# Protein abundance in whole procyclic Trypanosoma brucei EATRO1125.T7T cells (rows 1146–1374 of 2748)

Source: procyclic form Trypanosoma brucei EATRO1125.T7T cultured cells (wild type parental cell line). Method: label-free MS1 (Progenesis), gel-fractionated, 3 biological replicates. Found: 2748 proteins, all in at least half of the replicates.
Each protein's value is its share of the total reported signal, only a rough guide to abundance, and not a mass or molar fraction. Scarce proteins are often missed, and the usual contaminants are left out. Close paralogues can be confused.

* Tb927.11.10150:mRNA-p1 – Enoyl-CoA hydratase/isomerase family, putative: 43 ppm
* Tb927.5.1250:mRNA-p1 – GAF domain/TIP41-like family, putative: 43 ppm
* P50244 – S-adenosylmethionine decarboxylase proenzyme: 43 ppm
* Tb927.7.4910:mRNA-p1 – hypothetical protein, conserved: 43 ppm
* Tb927.3.2890:mRNA-p1 – radial spoke protein RSP10, putative: 43 ppm
* Tb927.10.12050:mRNA-p1 – LSU ribosomal protein, mitochondrial, putative: 43 ppm
* Tb927.4.410:mRNA-p1: 43 ppm
* Tb927.9.11720:mRNA-p1 – Iron-sulfur cluster assembly protein: 43 ppm
* Tb927.9.4200:mRNA-p1 – fatty acyl CoA synthetase 2: 43 ppm
* Tb927.10.3200:mRNA-p1 – U2 splicing auxiliary factor, putative: 43 ppm
* Tb927.9.15470:mRNA-p1 – kinesin, putative: 43 ppm
* Tb927.9.5100:mRNA-p1 – cAMP-specific phosphodiesterase: 43 ppm
* Tb927.9.14200:mRNA-p1 – methyltransferase domain containing protein, putative: 43 ppm
* Tb927.10.14010:mRNA-p1 – tubulin cofactor C domain-containing protein RP2: 42 ppm
* Tb927.2.6070:mRNA-p1 – mitochondrial RNA binding complex 1 subunit: 42 ppm
* Tb927.10.2380:mRNA-p1 – Tetratricopeptide repeat, putative: 42 ppm
* Tb927.4.620:mRNA-p1 – hypothetical protein, conserved: 42 ppm
* Tb927.9.8190:mRNA-p1 – hypothetical protein, conserved: 42 ppm
* Tb927.9.11940:mRNA-p1 – replication factor A protein 3, putative: 42 ppm
* Tb927.9.1770:mRNA-p1 – Zn-finger in Ran binding protein and others/SPRY domain/HECT-domain (ubiquitin-transferase), putative: 42 ppm
* Tb927.5.3580:mRNA-p1 – phosphoglycerate mutase protein, putative: 42 ppm
* Tb927.6.2370:mRNA-p1 – ubiquitin-protein ligase, putative: 41 ppm
* Tb927.11.530:mRNA-p1 – RNA-binding protein, putative: 41 ppm
* Tb927.7.2300:mRNA-p1 – Nucleoporin NUP132: 41 ppm
* Tb927.11.2510:mRNA-p1 – NUC173 domain containing protein, putative: 41 ppm
* Tb927.11.1150:mRNA-p1 – radial spoke protein 3: 41 ppm
* Tb927.6.2690:mRNA-p1 – ubiquitin carboxyl-terminal hydrolase, putative: 41 ppm
* Tb927.11.2770:mRNA-p1 – hypothetical protein, conserved: 41 ppm
* Tb927.3.5580:mRNA-p1 – tryptophanyl-tRNA synthetase: 41 ppm
* Tb927.10.9830:mRNA-p1 – Mitochondrial ATP synthase subunit, putative: 41 ppm
* Tb11.v5.0396.1-p1 – potassium voltage-gated channel, putative: 41 ppm
* Tb927.8.1940:mRNA-p1 – endosomal integral membrane protein, putative: 41 ppm
* Tb927.10.14610:mRNA-p1 – leucine-rich repeat protein (LRRP), putative: 41 ppm
* Tb927.11.540.1-p1 – ABC transporter, mitochondrial, putative: 40 ppm
* Tb927.9.15090:mRNA-p1 – cytosolic coat protein, putative: 40 ppm
* Tb927.10.7060:mRNA-p1 – Nucleoporin NUP96: 40 ppm
* CFAP43 – Cilia- and flagella-associated protein 43: 40 ppm
* Tb927.7.1310:mRNA-p1 – hypothetical protein, conserved: 40 ppm
* Tb927.3.4820:mRNA-p1 – acyltransferase, putative: 40 ppm
* Tb927.7.5050:mRNA-p1 – hypothetical protein, conserved: 40 ppm
* Tb927.6.5110:mRNA-p1 – damage-specific DNA binding protein, putative: 40 ppm
* Tb927.10.13720:mRNA-p1 – RNA-binding protein 29, putative: 40 ppm
* Tb927.8.4150:mRNA-p1 – rhomboid-like protein: 40 ppm
* Tb927.9.15000:mRNA-p1 – proteasome complex subunit Rpn13 ubiquitin receptor, putative: 40 ppm
* Tb927.3.5550 – Intraflagellar transport protein 27 homolog: 40 ppm
* Tb927.10.13740:mRNA-p1 – synaptotagmin, putative: 40 ppm
* Tb927.11.250:mRNA-p1 – ubiquitin carboxyl-terminal hydrolase, putative: 40 ppm
* Tb927.6.1290:mRNA-p1 – hypothetical protein, conserved: 40 ppm
* Tb927.2.4520:mRNA-p1 – hypothetical protein, conserved: 39 ppm
* Tb927.3.4390:mRNA-p1 – dihydrolipoamide dehydrogenase: 39 ppm
* Tb927.3.3020:mRNA-p1 – actin-like protein, putative: 39 ppm
* Tb927.10.1250:mRNA-p1 – Aminoacyl-tRNA editing domain containing protein, putative: 39 ppm
* Tb927.11.11000:mRNA-p1 – Calponin homology (CH) domain containing protein, putative: 39 ppm
* Tb927.9.14080:mRNA-p1 – vesicle-associated membrane protein, putative: 39 ppm
* Tb927.11.1700:mRNA-p1 – hypothetical protein, conserved: 39 ppm
* Tb927.6.3500:mRNA-p1 – endosomal trafficking protein RME-8, putative: 39 ppm
* Tb927.10.6630:mRNA-p1 – ATP-dependent RNA helicase DBP2A, putative: 39 ppm
* Tb927.2.4240:mRNA-p1 – GTP binding protein, putative: 38 ppm
* Tb927.10.6810:mRNA-p1 – guanylate kinase, putative: 38 ppm
* Tb927.8.5830:mRNA-p1 – SMP-30/Gluconolaconase/LRE-like region, putative: 38 ppm
* Tb927.9.2420:mRNA-p1 – hypothetical protein, conserved: 38 ppm
* Tb927.2.3180:mRNA-p1 – kinetoplast polyadenylation/uridylation factor 1: 38 ppm
* Tb927.11.16160:mRNA-p1 – ATP binding protein-like protein: 38 ppm
* Tb927.10.1970:mRNA-p1 – CHAT domain containing protein, putative: 38 ppm
* Tb927.8.5580:mRNA-p1 – N-terminal region of Chorein, a TM vesicle-mediated sorter/Integral peroxisomal membrane peroxin, putative: 38 ppm
* Tb927.8.5780:mRNA-p1 – phosphatase of regenerating liver-type phosphatase, putative: 38 ppm
* Tb927.11.1620:mRNA-p1 – hypothetical protein, conserved: 38 ppm
* Tb927.3.2880:mRNA-p1 – Mitochondrial ATP synthase subunit, putative: 38 ppm
* Tb927.10.15350:mRNA-p1 – histone H3 variant V: 38 ppm
* Tb927.6.1280:mRNA-p1 – translation initiation factor EIF-2b alpha subunit, putative: 37 ppm
* Tb927.5.4330:mRNA-p1 – dihydrolipoamide branched chain transacylase, putative: 37 ppm
* Tb927.11.8210:mRNA-p1 – RAD50 DNA repair-like protein: 37 ppm
* Tb927.11.7890:mRNA-p1 – zinc finger CCCH domain containing protein 44: 37 ppm
* Tb927.11.2245:mRNA-p1 – hypothetical protein: 37 ppm
* Tb927.6.4520:mRNA-p1 – Tumour suppressor, Mitostatin, putative: 37 ppm
* Tb927.11.9050:mRNA-p1 – p21-C-terminal region-binding protein, putative: 37 ppm
* Tb927.10.830:mRNA-p1 – adenylate kinase, putative: 37 ppm
* Tb927.3.3030:mRNA-p1 – phosphatidylcholine transfer protein, putative: 37 ppm
* Tb927.7.220:mRNA-p1 – CDP-DAG synthase: 37 ppm
* Tb927.11.14210:mRNA-p1 – conserved protein: 36 ppm
* Tb927.10.11930:mRNA-p1 – beta-D-hydroxybutyrate dehydrogenase: 36 ppm
* Tb927.11.12440:mRNA-p1 – Plus-3 domain/Zinc finger, C3HC4 type (RING finger), putative: 36 ppm
* Tb927.8.4320:mRNA-p1 – hypothetical protein, conserved: 36 ppm
* Tb927.10.9840:mRNA-p1 – chaperone protein DnaJ, putative: 36 ppm
* Tb927.2.4810:mRNA-p1 – Component of motile flagella 5: 36 ppm
* Tb927.8.2290:mRNA-p1 – hypothetical protein, conserved: 36 ppm
* Tb927.10.1420:mRNA-p1 – metallo-peptidase, Clan MG, Family M24: 36 ppm
* Tb927.10.6960:mRNA-p1 – hypothetical protein, conserved: 36 ppm
* Tb927.11.6370:mRNA-p1 – leucine-rich repeat protein (LRRP), putative: 36 ppm
* Tb927.10.6730:mRNA-p1 – Plasma-membrane choline transporter, putative: 36 ppm
* Tb927.10.14680:mRNA-p1 – ribosome biogenesis protein, putative: 36 ppm
* Tb927.11.1010:mRNA-p1 – chaperone protein DnaJ, putative: 36 ppm
* Tb927.2.5850:mRNA-p1 – small nuclear ribonucleoprotein SmD2: 36 ppm
* Tb927.2.2230:mRNA-p1 – hypothetical protein, conserved: 36 ppm
* Tb927.7.4120:mRNA-p1 – hypothetical protein, conserved: 36 ppm
* Tb927.7.3430:mRNA-p1 – cyclophilin-type peptidyl-prolyl cis-trans isomerase, putative: 35 ppm
* Tb927.8.5890:mRNA-p1 – histone chaperone ASF1B: 35 ppm
* Tb927.10.11520:mRNA-p1 – mitochondrial import inner membrane translocase subunit tim13: 35 ppm
* Tb927.11.5220:mRNA-p1 – chaperone protein DnaJ, putative: 35 ppm
* Tb927.8.7700:mRNA-p1 – amino acid transporter, putative: 35 ppm
* TB927.1.2120 – Calpain-like protein CALP1.3: 35 ppm
* Tb927.5.1140:mRNA-p1 – choline/ethanolamine kinase: 35 ppm
* Tb927.3.4030:mRNA-p1 – hypothetical protein, conserved: 35 ppm
* Tb927.11.12680:mRNA-p1 – prefoldin subunit 2, putative: 35 ppm
* Tb927.10.2810:mRNA-p1 – hypothetical protein, conserved: 35 ppm
* TB927.1.3260 – Uncharacterized protein: 35 ppm
* Tb927.11.2470:mRNA-p1 – metallo-peptidase, Clan MF, Family M17: 35 ppm
* Tb927.10.8320:mRNA-p1 – cytochrome oxidase subunit IX, putative: 35 ppm
* Tb927.2.510:mRNA-p1 – retrotransposon hot spot protein 4 (RHS4), putative: 35 ppm
* Tb927.7.2990:mRNA-p1 – LSU ribosomal protein, mitochondrial, putative: 35 ppm
* Tb927.10.4430:mRNA-p1 – pumillo RNA binding protein PUF1: 35 ppm
* Tb927.9.9730:mRNA-p1 – Flagellar pocket protein FP45: 35 ppm
* Tb927.7.7090:mRNA-p1 – hypothetical protein, conserved: 35 ppm
* Tb927.5.510:mRNA-p1 – putative succinate dehydrogenase subunit: 34 ppm
* Tb927.4.1740:mRNA-p1 – Component of motile flagella 41: 34 ppm
* Tb927.8.3790:mRNA-p1 – paraflagellar rod component, putative: 34 ppm
* Tb927.11.15020:mRNA-p1 – iron superoxide dismutase: 34 ppm
* Tb927.5.1160:mRNA-p1 – Degradation arginine-rich protein for mis-folding, putative: 34 ppm
* Tb927.10.7710:mRNA-p1 – 40S ribosomal protein S8, putative: 34 ppm
* Tb927.10.9870:mRNA-p1 – Component of motile flagella 12: 34 ppm
* Tb927.4.750:mRNA-p1 – 50S ribosomal protein L7Ae, putative: 34 ppm
* Tb927.11.5060:mRNA-p1 – Mitochondrial small ribosomal subunit Rsm22, putative: 34 ppm
* Tb927.10.9440:mRNA-p1 – NADH dehydrogenase: 34 ppm
* Tb927.9.6040:mRNA-p1 – E1-like ubiquitin-activating enzyme, putative: 34 ppm
* Tb927.4.2060:mRNA-p1 – Flagellum attachment zone protein 8: 34 ppm
* Tb927.2.2950:mRNA-p1 – Nop14-like family, putative: 34 ppm
* Tb927.1.880 – Midasin, putative: 34 ppm
* Tb927.7.6980:mRNA-p1 – Mono-functional DNA-alkylating methyl methanesulfonate N-term/CPSF A subunit region, putative: 34 ppm
* Tb927.5.3510:mRNA-p1 – structural maintenance of chromosome 3 , putative: 34 ppm
* Tb927.9.9780:mRNA-p1 – peptidyl-prolyl cis-trans isomerase (cyclophilin- 40), putative: 34 ppm
* Tb927.3.5490:mRNA-p1 – Putative intraflagellar transport protein B2: 33 ppm
* Tb927.9.5590:mRNA-p1 – DNA topoisomerase ii: 33 ppm
* Tb927.10.12490:mRNA-p1 – kinesin, putative: 33 ppm
* Tb927.7.880:mRNA-p1 – RNA-binding protein, putative: 33 ppm
* Tb927.10.8200:mRNA-p1 – Ribosomal protein L1p/L10e family, putative: 33 ppm
* Tb927.11.5680:mRNA-p1 – dynein light chain 1, axonemal: 33 ppm
* Tb927.8.4010:mRNA-p1 – Flagellum adhesion protein 1: 33 ppm
* Tb927.11.6050:mRNA-p1 – Flagellar-associated PapD-like, putative: 33 ppm
* Tb927.7.6670:mRNA-p1 – hypothetical protein, conserved: 33 ppm
* Tb927.10.4130:mRNA-p1 – NADH-ubiquinone oxidoreductase B13 subunit: 33 ppm
* Tb927.10.10620:mRNA-p1 – hypothetical protein, conserved: 33 ppm
* Tb927.5.1820:mRNA-p1 – 60S acidic ribosomal protein, putative: 33 ppm
* Tb927.3.4630:mRNA-p1 – UDP-glucose:glycoprotein glucosyltransferase, putative: 33 ppm
* Tb927.11.6330:mRNA-p1 – 6-phosphogluconolactonase: 33 ppm
* Tb927.9.10010:mRNA-p1 – chaperone protein DnaJ, putative: 33 ppm
* Tb927.2.5240:mRNA-p1 – pre-mRNA splicing factor 19: 33 ppm
* Tb927.11.12040:mRNA-p1 – Cytochrome c oxidase component, putative: 33 ppm
* Tb927.3.750:mRNA-p1 – SET domain containing protein, putative: 32 ppm
* Tb927.9.2320:mRNA-p1 – methyltransferase domain containing protein, putative: 32 ppm
* Tb927.11.15950:mRNA-p1 – amino acid transporter, putative: 32 ppm
* Tb927.5.1280:mRNA-p1 – alanine racemase, putative: 32 ppm
* Tb927.9.8160:mRNA-p1 – chaperone protein DnaJ, putative: 32 ppm
* Tb927.11.4680:mRNA-p1 – SURF1 family, putative: 32 ppm
* Tb927.11.7250:mRNA-p1 – hypothetical protein, conserved: 32 ppm
* Tb927.5.2720:mRNA-p1 – zinc finger protein ZPR1: 32 ppm
* Tb927.7.1670:mRNA-p1 – Eukaryotic translation initiation factor 4E type 6: 32 ppm
* Tb927.11.10370:mRNA-p1 – glycosyl hydrolase-like protein: 32 ppm
* Tb927.7.5680:mRNA-p1 – deoxyribose-phosphate aldolase, putative: 32 ppm
* Tb927.10.6310:mRNA-p1 – major vault protein, putative: 32 ppm
* Tb927.10.10400:mRNA-p1 – Mitochondrial ribosomal protein S11: 31 ppm
* Tb927.10.12210:mRNA-p1 – ribulose-5-phosphate 3-epimerase, putative: 31 ppm
* Tb927.11.14960:mRNA-p1 – pumilio/PUF RNA binding protein 7, putative: 31 ppm
* Tb927.7.4270:mRNA-p1 – hypothetical protein, conserved: 31 ppm
* Tb927.10.1890:mRNA-p1 – cysteine peptidase, Clan CA, family C2, putative: 31 ppm
* Tb927.3.3670:mRNA-p1 – Triple RNA binding domain protein 3: 31 ppm
* Tb927.10.13560:mRNA-p1 – mevalonate-diphosphate decarboxylase: 31 ppm
* Tb927.9.8520:mRNA-p1 – hypothetical protein, conserved: 31 ppm
* Tb927.11.5820:mRNA-p1 – Inhibitor of apoptosis-promoting Bax1, putative: 31 ppm
* Tb927.10.8040:mRNA-p1 – beta adaptin, putative: 31 ppm
* Tb927.4.3620:mRNA-p1 – serine threonine-protein phosphatase PP1, putative: 31 ppm
* Tb927.5.3010:mRNA-p1 – Guide RNA binding complex protein 6: 31 ppm
* Tb927.8.1750 – Anamorsin homolog: 31 ppm
* Tb927.11.15820:mRNA-p1 – iron superoxide dismutase C, mitochondrial: 31 ppm
* Tb927.5.1880 – Ecotin-like protein 2: 31 ppm
* Tb927.10.8720:mRNA-p1 – CCR4-NOT transcription complex subunit 10, putative: 31 ppm
* Tb927.3.3890:mRNA-p1 – hypothetical protein, conserved: 31 ppm
* Tb927.5.2290:mRNA-p1 – ATP-dependent RNA helicase, putative: 31 ppm
* Tb927.9.12170:mRNA-p1 – leucine-rich repeat protein (LRRP), putative: 31 ppm
* Tb927.11.14430:mRNA-p1 – proteasome regulatory non-ATP-ase subunit: 31 ppm
* Tb927.6.1950:mRNA-p1 – N-acetyltransferase B complex (NatB) non catalytic subunit, putative: 31 ppm
* Tb927.7.7400:mRNA-p1 – Basal body protein: 31 ppm
* Tb927.11.6720:mRNA-p1 – mRNA cap guanine-N7 methyltransferase, putative: 30 ppm
* Tb927.10.13630:mRNA-p1 – glucosidase, putative: 30 ppm
* TB927.1.750 – Metal-binding domain-containing protein: 30 ppm
* Tb927.6.4320:mRNA-p1 – Protein of unknown function (DUF2817), putative: 30 ppm
* Tb927.2.4530:mRNA-p1 – hypothetical protein, conserved: 30 ppm
* Tb927.11.510:mRNA-p1 – RNA-binding protein, UBP2: 30 ppm
* Tb927.11.6980:mRNA-p1 – Phosphoenolpyruvate carboxykinase, related: 30 ppm
* Tb927.11.16200:mRNA-p1 – cytoskeleton-associated protein 17: 30 ppm
* Tb927.11.4130:mRNA-p1 – ubiquitin-like protein, putative: 30 ppm
* Tb927.10.13320:mRNA-p1 – DNA-directed RNA polymerase II/III subunit, putative: 30 ppm
* Tb927.11.10140:mRNA-p1 – hypothetical protein, conserved: 29 ppm
* Tb927.4.4650:mRNA-p1 – diphthine synthase, putative: 29 ppm
* Tb927.6.2700:mRNA-p1 – small nuclear ribonucleoprotein Sm-E: 29 ppm
* Tb927.10.6200:mRNA-p1 – hypothetical protein, conserved: 29 ppm
* Tb927.6.1440:mRNA-p1 – LSU ribosomal protein, mitochondrial, putative: 29 ppm
* FEN1 – Flap endonuclease 1: 29 ppm
* Tb927.3.2340:mRNA-p1 – Peroxisome biogenesis protein 2: 29 ppm
* Tb927.8.2520:mRNA-p1 – acetyl-CoA synthetase, putative: 29 ppm
* Tb927.11.15430:mRNA-p1 – U5 small nuclear ribonucleoprotein component, putative: 29 ppm
* Tb927.11.1330:mRNA-p1 – Stress responsive A/B Barrel Domain, putative: 29 ppm
* Tb927.2.4060:mRNA-p1 – Dynein intermediate chain 138: 29 ppm
* Tb927.8.4610:mRNA-p1 – Ras-related protein RabX1: 29 ppm
* Tb927.10.2290:mRNA-p1 – chaperone protein DnaJ, putative: 29 ppm
* Tb927.6.5050:mRNA-p1 – V-type ATPase, C subunit, putative: 29 ppm
* Tb927.10.5670:mRNA-p1 – N-acetyltransferase subunit Nat1, putative: 29 ppm
* Tb927.9.6090:mRNA-p1 – PTP1-interacting protein, 39 kDa: 29 ppm
* Tb927.6.4710:mRNA-p1 – calmodulin, putative: 28 ppm
* Tb927.3.3040:mRNA-p1 – Right handed beta helix region, putative: 28 ppm
* Tb09.v4.0067:pseudogenic_transcript-p1 – retrotransposon hot spot protein, pseudogene: 28 ppm
* Tb927.11.2840:mRNA-p1 – magnesium-dependent phosphatase-1/HAD phosphatase, family IIIC, putative: 28 ppm
* Tb927.9.15290:mRNA-p1 – CHAT domain containing protein, putative: 28 ppm
* Tb927.10.6020:mRNA-p1 – hypothetical protein, conserved: 28 ppm
* Tb927.4.1920:mRNA-p1 – GPI transamidase subunit 16, putative: 28 ppm
* Tb927.8.1560:mRNA-p1 – hypothetical protein, conserved: 28 ppm
* Tb927.7.3520:mRNA-p1 – Mitochondrial pyruvate carrier 2: 28 ppm
* TB927.1.1220 – RWD domain-containing protein: 28 ppm
* Tb927.4.380:mRNA-p1 – WD domain, G-beta repeat, putative: 28 ppm
* Tb927.9.5300:mRNA-p1 – kinetoplast ribosomal PPR-repeat containing protein 16: 28 ppm
* Tb927.10.890:mRNA-p1 – kinesin, putative: 28 ppm
* Tb927.8.5230:mRNA-p1 – peptidyl-prolyl cis-trans isomerase, putative: 28 ppm
* Tb11.02.5420 – NADPH-cytochrome p450 reductase, putative: 28 ppm
* Tb927.11.1090:mRNA-p1 – calpain-like protein, putative: 28 ppm
* Tb927.8.4380:mRNA-p1 – Archaic translocase of outer membrane 12 kDa subunit: 28 ppm
* Tb927.7.5820:mRNA-p1 – Monooxygenase, putative: 28 ppm
* Tb927.11.7140:mRNA-p1 – cell cycle sequence binding phosphoprotein (RBP33), putative: 28 ppm
* Tb927.3.860:mRNA-p1 – Acyl carrier protein, mitochondrial: 28 ppm
* Tb927.6.3290:mRNA-p1 – intraflagellar transport protein 20: 28 ppm
* Tb927.11.11940:mRNA-p1 – protein phosphatase 2A, putative: 28 ppm